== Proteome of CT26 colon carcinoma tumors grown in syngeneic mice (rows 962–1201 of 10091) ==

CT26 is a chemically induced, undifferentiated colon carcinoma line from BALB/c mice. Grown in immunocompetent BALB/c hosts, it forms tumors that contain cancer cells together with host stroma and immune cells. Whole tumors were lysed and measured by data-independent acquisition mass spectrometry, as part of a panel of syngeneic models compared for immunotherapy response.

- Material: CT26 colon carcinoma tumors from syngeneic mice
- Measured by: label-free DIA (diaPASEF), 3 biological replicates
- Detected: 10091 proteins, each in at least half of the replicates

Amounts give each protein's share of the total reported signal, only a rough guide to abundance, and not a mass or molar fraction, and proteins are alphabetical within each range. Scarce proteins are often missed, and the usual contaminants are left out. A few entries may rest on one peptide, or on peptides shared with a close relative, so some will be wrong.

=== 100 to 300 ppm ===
- Aacs [Q9D2R0]
- Abce1 [P61222]
- Acaa1b [Q8VCH0]
- Acad9 [Q8JZN5]
- Acads [Q07417]
- Acat2 [Q8CAY6]
- Actbl2 [Q8BFZ3]
- Actn2 [Q9JI91]
- Adh5 [P28474]
- Adpgk [Q8VDL4]
- Agps [Q8C0I1]
- Aldh1a2 [Q62148]
- Alg5 [Q9DB25]
- Ankh [Q9JHZ2]
- Aox3 [G3X982]
- Ap2m1 [P84091]
- Ap2s1 [P62743]
- Apmap [Q9D7N9]
- Apoe [P08226]
- Apoh [Q01339]
- Apoo [Q9DCZ4]
- Arf4 [P61750]
- Arf5 [P84084]
- Arl8a [Q8VEH3]
- Atp6v1g1 [Q9CR51]
- Atp6v1g2 [Q9WTT4]
- Atpaf1 [Q811I0]
- Atxn10 [P28658]
- Bak1 [O08734]
- Bola1 [Q9D8S9]
- Bri3bp [Q8BXV2]
- Bzw1 [Q9CQC6]
- Cadm1 [Q8R5M8]
- Camk2b [P28652]
- Camk2d [Q6PHZ2]
- Capn1 [O35350]
- Casp3 [P70677]
- Ccdc159 [Q8C963]
- Cdh13 [Q9WTR5]
- Chp1 [P61022]
- Chrna4 [O70174]
- Cisd2 [Q9CQB5]
- Cndp2 [Q9D1A2]
- Col4a3 [Q9QZS0]
- Copg1 [Q9QZE5]
- Copz1 [P61924]
- Coro1b [Q9WUM3]
- Coro1c [Q9WUM4]
- Cp [Q61147]
- Cpne1 [Q8C166]
- Cpne8 [Q9DC53]
- Crebzf [Q91ZR3]
- Cryz [P47199]
- Ctps1 [P70698]
- Cyfip1 [Q7TMB8]
- Cyp51a1 [Q8K0C4]
- Ddx18 [Q8K363]
- Ddx24 [Q9ESV0]
- Ddx39a [Q8VDW0]
- Ddx6 [P54823]
- Dek [Q7TNV0]
- Dhfr [P00375]
- Dnajb1 [Q9QYJ3]
- Dnajc10 [Q9DC23]
- Dnajc3 [Q91YW3]
- Dnpep [Q9Z2W0]
- Dpy30 [Q99LT0]
- Dut [Q9CQ43]
- Dync1i2 [O88487]
- Dynll1 [P63168]
- Efhd2 [Q9D8Y0]
- Ehd4 [Q9EQP2]
- Eif2a [Q8BJW6]
- Eif2s2 [Q99L45]
- Eif3d [O70194]
- Eif3g [Q9Z1D1]
- Eif3i [Q9QZD9]
- Eif3k [Q9DBZ5]
- Eif3l [Q8QZY1]
- Eif4g1 [Q6NZJ6]
- Elapor1 [A2AFS3]
- Emc1 [Q8C7X2]
- Emc3 [Q99KI3]
- Etfdh [Q921G7]
- Fabp3 [P11404]
- FAM120A [Q6A0A9]
- Fen1 [P39749]
- Fgg [Q8VCM7]
- Fundc2 [Q9D6K8]
- G3bp2 [P97379]
- Galnt1 [O08912]
- Glg1 [Q61543]
- Gls [D3Z7P3]
- Gng12 [Q9DAS9]
- Gstm1 [P10649]
- Gzme [P08884]
- Gzmg [P13366]
- Hadh [Q61425]
- Hdgf [P51859]
- Hp1bp3 [Q3TEA8]
- Hspa4l [P48722]
- Idh3g [P70404]
- Impa1 [O55023]
- Impdh2 [P24547]
- Irgm1 [Q60766]
- Itga5 [P11688]
- Itgam [P05555]
- Kif21a [Q9QXL2]
- Kng1 [O08677]
- Kpna3 [O35344]
- Lamp1 [P11438]
- Letm1 [Q9Z2I0]
- Lrpap1 [P55302]
- Lta4h [P24527]
- Ly6e [Q64253]
- Magoh/Magohb [P61327]
- Mapk1 [P63085]
- Mapk3 [Q63844]
- Mars1 [Q68FL6]
- Mat2b [Q99LB6]
- Mcu [Q3UMR5]
- Me2 [Q99KE1]
- Mpdu1 [Q9R0Q9]
- Mpo [P11247]
- Mrto4 [Q9D0I8]
- Mtarc2 [Q922Q1]
- Mtatp8 [P03930]
- Mthfd2 [P18155]
- Mydgf [Q9CPT4]
- Nceh1 [Q8BLF1]
- Nckap1 [P28660]
- Ndufab1 [Q9CR21]
- Ndufaf2 [Q59J78]
- Ndufb10 [Q9DCS9]
- Ndufb3 [Q9CQZ6]
- Ndufb9 [Q9CQJ8]
- Ndufs4 [Q9CXZ1]
- Nedd4 [P46935]
- Niban1 [Q3UW53]
- Nipsnap2 [O55126]
- Nudt21 [Q9CQF3]
- Numa1 [E9Q7G0]
- Otub1 [Q7TQI3]
- P10404 (MLV-related proviral Env polyprotein)
- Pacsin2 [Q9WVE8]
- Parp1 [P11103]
- Pccb [Q99MN9]
- Pdcd5 [P56812]
- Pdk3 [Q922H2]
- Pds5a [Q6A026]
- Pds5b [Q4VA53]
- Pfdn2 [O70591]
- Pfdn6 [Q03958]
- Pgam5 [Q8BX10]
- Pgls [Q9CQ60]
- Pgrmc2 [Q80UU9]
- Phlpp2 [Q8BXA7]
- Pi4ka [E9Q3L2]
- Pla2g4a [P47713]
- Plg [P20918]
- Pmpcb [Q9CXT8]
- Pnp [P23492]
- Ppa1 [Q9D819]
- Ppm1g [Q61074]
- Ppp3ca [P63328]
- Ppp3cb [P48453]
- Prkaca [P05132]
- Prmt5 [Q8CIG8]
- Psmb10 [O35955]
- Psmb3 [Q9R1P1]
- Psmb6 [Q60692]
- Psmb9 [P28076]
- Psmd1 [Q3TXS7]
- Psmd12 [Q9D8W5]
- Psmd3 [P14685]
- Psmd4 [O35226]
- Ptpa [P58389]
- Ptrh2 [Q8R2Y8]
- Pura [P42669]
- Pygb [Q8CI94]
- Qki [Q9QYS9]
- Rab10 [P61027]
- Rangap1 [P46061]
- Rbbp7 [Q60973]
- Rbbp9 [O88851]
- Rbm39 [Q8VH51]
- Rbms1 [Q91W59]
- Rbpj [P31266]
- Sbds [P70122]
- Sbno1 [Q689Z5]
- Scfd1 [Q8BRF7]
- Scp2 [P32020]
- Sdhd [Q9CXV1]
- Sec23b [Q9D662]
- Sec61a2 [Q9JLR1]
- Sec62 [Q8BU14]
- Serpina1c [Q00896]
- Serpinc1 [P32261]
- Sf3a1 [Q8K4Z5]
- Sf3a3 [Q9D554]
- Sfxn1 [Q99JR1]
- Siglec1 [Q62230]
- Slc25a40 [Q8BGP6]
- Smc1a [Q9CU62]
- Smchd1 [Q6P5D8]
- Snrpf [P62307]
- Spcs1 [Q9D958]
- Sptb [P15508]
- Sqor [Q9R112]
- Srprb [P47758]
- Srsf10 [Q9R0U0]
- Srsf9 [Q9D0B0]
- Stom [P54116]
- Stoml3 [Q6PE84]
- Sumo2 [P61957]
- Tcea1 [P10711]
- Thy1 [P01831]
- Timm10 [P62073]
- Tmem119 [Q8R138]
- Tmx3 [Q8BXZ1]
- Tnpo2 [Q99LG2]
- Tomm40 [Q9QYA2]
- Top2b [Q64511]
- Tpd52l2 [Q9CYZ2]
- Tpm2 [P58774]
- Tsn [Q62348]
- Ttll12 [Q3UDE2]
- Twf1 [Q91YR1]
- Txndc17 [Q9CQM5]
- Txnl1 [Q8CDN6]
- Txnrd1 [Q9JMH6]
- U2af1 [Q9D883]
- Ube2i [P63280]
- Ube2l3 [P68037]
- Uso1 [Q9Z1Z0]
- Vps26a [P40336]
- Vta1 [Q9CR26]
- Wdr43 [Q6ZQL4]
- Xdh [Q00519]
- Zmpste24 [Q80W54]